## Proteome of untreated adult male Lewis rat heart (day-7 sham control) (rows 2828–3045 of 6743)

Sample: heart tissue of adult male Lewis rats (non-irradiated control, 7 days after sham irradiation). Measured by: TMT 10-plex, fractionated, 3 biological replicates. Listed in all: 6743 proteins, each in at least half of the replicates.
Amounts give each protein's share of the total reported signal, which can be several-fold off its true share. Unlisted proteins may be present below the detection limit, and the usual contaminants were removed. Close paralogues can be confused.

Ptprd [M0RB22]: 46 ppm; Tmod2 [P70566]: 46 ppm; Nqo1 [P05982]: 46 ppm; Cybc1 [Q6AYA6]: 46 ppm; Emc2 [B0BNG0]: 46 ppm; Ptges3 [B2GV92]: 46 ppm; Tpmt [A0A0G2K2B6]: 46 ppm; Miga2 [D3Z899]: 46 ppm; Rbm8a [Q27W01]: 46 ppm; Washc2c [F1LPG9]: 46 ppm; Phkg1 [P13286]: 46 ppm; Snrnp40 [D4A944]: 46 ppm; Asl [Q4QRB8]: 46 ppm; Dhrs11 [G3V978]: 46 ppm; Mif [P30904]: 46 ppm; Gna12 [Q45QM2]: 46 ppm; Dhx29 [D3ZHW0]: 46 ppm; Lmtk2 [D3ZBH5]: 46 ppm; Prpsap1 [Q6AYZ7]: 45 ppm; Ctsc [P80067]: 45 ppm; Nfic [O70188]: 45 ppm; Abr [A0A0G2JTR4]: 45 ppm.
Fryl [D3ZQY4]: 45 ppm; Rbm20 [E9PT37]: 45 ppm; Ppp6r2 [F1M6T6]: 45 ppm; Gtf3c1 [Q63505]: 45 ppm; C1r [B5DEH7]: 45 ppm; Gpx7 [D3ZQI1]: 45 ppm; Cfdp1 [A0A0G2K6H5]: 45 ppm; Yap1 [A0A0G2K0Y6]: 45 ppm; Cdc73 [F2Z3T0]: 45 ppm; Mms19 [M0R6T4]: 45 ppm; Cpb2 [Q9EQV9]: 45 ppm; Tsc22d4 [Q3B8N7]: 45 ppm; Rpl37 [P61928]: 45 ppm; Cotl1 [B0BNA5]: 45 ppm; Snrpd1 [B2RZB7]: 45 ppm; Alad [P06214]: 45 ppm; Gnaq [P82471]: 45 ppm; Wipf3 [Q9Z0G8]: 45 ppm; Gng11 [P61954]: 45 ppm; Col4a3bp [D4ACN6]: 45 ppm; Hist3h2bb [M0RBQ5]: 45 ppm; Ambp [Q64240]: 45 ppm.
C4b [Q6MG90]: 45 ppm; Clcc1 [A0A140TAF5]: 45 ppm; Vipas39 [A0A0G2K5Y1]: 45 ppm; Dido1 [D3ZWL9]: 45 ppm; Pptc7 [D4A520]: 45 ppm; Mrpl54 [D3Z9K2]: 45 ppm; Palldl1 [Q5M7W2]: 45 ppm; Vps28 [B5DEN9]: 45 ppm; Epn2 [F1LQ45]: 45 ppm; Gga1 [Q5FVF3]: 45 ppm; LOC317456 [Q6TXI6]: 44 ppm; Fam210b [B2RYM8]: 44 ppm; Vasp [A0A0G2K9C0]: 44 ppm; Tsn [A0A1B0GWQ7]: 44 ppm; Coq4 [A0A0H2UHW2]: 44 ppm; Rcn2 [Q62703]: 44 ppm; Gimap1 [Q0R3W8]: 44 ppm; Qk [B0BNF5]: 44 ppm; Mapk12 [Q63538]: 44 ppm; Atp9a [M0R6E0]: 44 ppm; Vta1 [A0A096MKH2]: 44 ppm; Tbk1 [D4A7D3]: 44 ppm.
Bag5 [Q5QJC9]: 44 ppm; Syne3 [D3ZD24]: 44 ppm; Trappc6b [D3ZES2]: 44 ppm; Gprin3 [D3ZF21]: 44 ppm; Exoc3 [Q62825]: 44 ppm; Erlec1 [D3ZF97]: 44 ppm; Ppip5k2 [A0A096MK18]: 44 ppm; Fbxo3 [D4ABP9]: 44 ppm; Ddx18 [Q5XHY0]: 44 ppm; Fmnl1 [A0A0G2JYU6]: 44 ppm; Mrps12 [D3ZQX3]: 44 ppm; Slc25a32 [B2GV53]: 44 ppm; Ttgn1 [P19814]: 44 ppm; Eng [Q3KR75]: 44 ppm; Lyrm2 [B2GV91]: 44 ppm; Cd93 [Q9ET61]: 44 ppm; Epm2a [Q91XQ2]: 44 ppm; Bnip2 [A0A0G2K1P3]: 44 ppm; Cox19 [D3ZIS5]: 44 ppm; Pitpnm2 [A0A0G2JW50]: 43 ppm; Lrrc57 [Q5FVI3]: 43 ppm; Micu3 [A0A8I6A2H6]: 43 ppm.
Arap1 [F1LM60]: 43 ppm; Atpsckmt [D3ZLY0]: 43 ppm; Otud4 [F1M7Q7]: 43 ppm; Sin3a [A0A0G2K3H5]: 43 ppm; Snrpb [P17136]: 43 ppm; Akap8 [Q63014]: 43 ppm; Them6 [Q5XIE1]: 43 ppm; Pds5a [A4L9P7]: 43 ppm; Lgals3bp [O70513]: 43 ppm; Lrrc8c [Q498T9]: 43 ppm; Usp25 [D4ACD3]: 43 ppm; Pon1 [P55159]: 43 ppm; Dock6 [A0A0G2KAH4]: 43 ppm; Ppp1r3d [D3ZZ26]: 43 ppm; Dcaf6 [D4A8L4]: 43 ppm; RGD1559896 [D3ZY47]: 43 ppm; Tmem182 [D3ZZT3]: 43 ppm; Gatad2a [G3V8R7]: 43 ppm; Snrpb2 [B5DEQ4]: 43 ppm; Gpsm1 [Q9R080]: 43 ppm; Gba2 [D4A6U0]: 43 ppm; Taz [Q4KLG6]: 43 ppm.
Emc7 [D3ZQL1]: 43 ppm; Naa25 [A0A0G2K9Q3]: 43 ppm; Myo9b [A0A0G2JYG5]: 43 ppm; Cnpy3 [B2RYF8]: 43 ppm; Chmp2b [F1M8B7]: 43 ppm; Tkfc [Q4KLZ6]: 43 ppm; Lcmt1 [Q6P4Z6]: 43 ppm; Pbrm1 [D3ZT52]: 43 ppm; Prune1 [Q6AYG3]: 43 ppm; LOC100911305 [D4A9V7]: 43 ppm; Eloa [Q66HK4]: 43 ppm; Pdcd4 [Q9JID1]: 43 ppm; Coq8b [Q6AY19]: 43 ppm; Usp40 [D3ZL95]: 43 ppm; Arhgef15 [A0A0G2JTU0]: 43 ppm; Mrpl32 [D4AEG6]: 43 ppm; Adar [P55266]: 43 ppm; Usp8 [D3ZN39]: 43 ppm; Gkap1 [Q5XIG5]: 43 ppm; Uqcc4 [D4ACY1]: 43 ppm; Snrpa1 [D3ZLF6]: 43 ppm; Prxl2b [D3ZVR7]: 43 ppm.
Ylpm1 [A0A0G2JYQ3]: 43 ppm; Ciao1 [Q5M7T1]: 43 ppm; Celf1 [Q4QQT3]: 43 ppm; Camk2a [P11275]: 43 ppm; Stat2 [Q5XI26]: 43 ppm; Samhd1 [D4A2W9]: 43 ppm; Hdac2 [F7ENH8]: 42 ppm; Dnajb1 [B0K030]: 42 ppm; Slain2 [G3V6A2]: 42 ppm; Paip1 [A0A0G2JVP5]: 42 ppm; Sh3bgrl3 [B2RZ27]: 42 ppm; Galt [P43424]: 42 ppm; Nod1 [D4ADT7]: 42 ppm; Hectd3 [F1LVZ9]: 42 ppm; Kcnq1 [A0A0G2K819]: 42 ppm; Snap29 [Q9JI56]: 42 ppm; Cog3 [Q5XHZ8]: 42 ppm; Atrx [A0A0G2JXZ3]: 42 ppm; Gak [P97874]: 42 ppm; Fn3k [D3ZZU8]: 42 ppm; Rheb [Q62639]: 42 ppm; Slc25a29 [Q5HZE0]: 42 ppm.
Vac14 [Q80W92]: 42 ppm; Arf6 [P62332]: 42 ppm; Prkaa1 [P54645]: 42 ppm; Adamtsl4 [Q4FZU4]: 42 ppm; Nek7 [D3ZBE5]: 42 ppm; Myh15 [A0A0G2JY53]: 42 ppm; Ik [Q66HG8]: 42 ppm; Shmt1 [Q6TXG7]: 42 ppm; Fyttd1 [Q7TQ84]: 42 ppm; Naa10 [D3ZUQ2]: 42 ppm; Zw10 [Q4V8C2]: 42 ppm; Ankrd17 [A0A0G2JVW3]: 42 ppm; As3mt [Q8VHT6]: 42 ppm; Lonp2 [B2GUU4]: 42 ppm; Sec24d [G3V9S9]: 42 ppm; Rasa3 [A0A0G2JW85]: 42 ppm; Adprh [Q02589]: 42 ppm; Magi3 [F1M7S0]: 42 ppm; Mpv17 [F1LNG8]: 42 ppm; Heg1 [F1M9I4]: 42 ppm; Foxk1 [D3ZU55]: 42 ppm; Pde12 [Q6AXQ5]: 42 ppm.
Tmem70 [D3Z946]: 42 ppm; Dhtkd1 [Q4KLP0]: 42 ppm; Mapkap1 [Q6AYF1]: 42 ppm; Btf3l4 [D4A3I4]: 42 ppm; Sptlc2 [Q3B7D2]: 42 ppm; Dera [F1M1H0]: 42 ppm; Mrpl57 [B2RZD0]: 42 ppm; Cd99 [B4F7A5]: 42 ppm; Uba3 [Q99MI7]: 41 ppm; Wdr44 [Q9R037]: 41 ppm; Cyp20a1 [F1LSK6]: 41 ppm; Mtmr6 [A0A0G2JXT6]: 41 ppm; Arpc5 [Q4KLF8]: 41 ppm; Stard7 [A0A0G2JWY8]: 41 ppm; Rbm22 [Q4V7D7]: 41 ppm; Acyp1 [D4A6X4]: 41 ppm; Nop58 [Q9QZ86]: 41 ppm; Tex2 [G3V9L1]: 41 ppm; Larp7 [Q5XI01]: 41 ppm; Crym [Q9QYU4]: 41 ppm; Pdzd8 [D3ZXY2]: 41 ppm; Ubxn6 [A0A0G2K012]: 41 ppm.
Rasa1 [G3V9H0]: 41 ppm; Ate1 [D4A2N1]: 41 ppm; Galnt1 [Q10473]: 41 ppm; Lamp2 [P17046]: 41 ppm; Git2 [Q66H91]: 41 ppm; Tbc1d12 [M0R7T9]: 41 ppm; Lypla2 [Q9QYL8]: 41 ppm; Get4 [F1LXF5]: 41 ppm; Chkb [O54783]: 41 ppm; Cpe [Q5U322]: 41 ppm; Gng5 [P63219]: 41 ppm; Itpkb [P42335]: 41 ppm; MELODY [T2HRH7]: 41 ppm; Poglut3 [Q566E5]: 41 ppm; Ncoa5 [D3ZEI6]: 41 ppm; Fadd [Q8R2E7]: 41 ppm; Fcho2 [D3ZYR1]: 41 ppm; Fam120b [A0A0G2K8J8]: 41 ppm; Tubgcp3 [A0A0G2JUU7]: 41 ppm; Synrg [Q9JKC9]: 41 ppm.